# PSMG3, proteasome (prosome, macropain) assembly chaperone 3, Equus caballus [ENSECAP00000014492]

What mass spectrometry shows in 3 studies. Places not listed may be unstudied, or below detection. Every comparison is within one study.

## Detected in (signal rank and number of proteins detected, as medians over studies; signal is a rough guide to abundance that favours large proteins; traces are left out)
• articular cartilage  rank 1500 of 3000 (1 study)
• right atrium  rank 3100 of 4800 (1 study)
• left atrium  rank 3100 of 4500 (1 study)
• right ventricle  rank 3100 of 4600 (1 study)
• superficial digital flexor tendon  rank 3100 of 4600 (1 study)